Title: Protein PBDC1 homolog (SPBC3E7.07c) in Schizosaccharomyces pombe [O59727]

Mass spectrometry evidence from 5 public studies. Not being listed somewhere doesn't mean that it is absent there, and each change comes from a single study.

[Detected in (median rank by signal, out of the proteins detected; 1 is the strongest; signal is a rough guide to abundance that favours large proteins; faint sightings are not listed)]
cultured cells; no. 690 of 2400 (3 studies, 480 to 690)

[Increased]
phosphate starvation for 12 h vs phosphate-replete medium, in culture medium of Schizosaccharomyces pombe cells grown in defined synthetic medium for 12 h: 2.8× (n=3)

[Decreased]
phosphate-free medium for 8 h vs before starvation, in Schizosaccharomyces pombe whole-cell lysates: 1.5×
phosphate-free medium for 12 h vs before starvation, in Schizosaccharomyces pombe whole-cell lysates: 1.7×
phosphate-free medium for 24 h vs before starvation, in Schizosaccharomyces pombe whole-cell lysates: 1.9×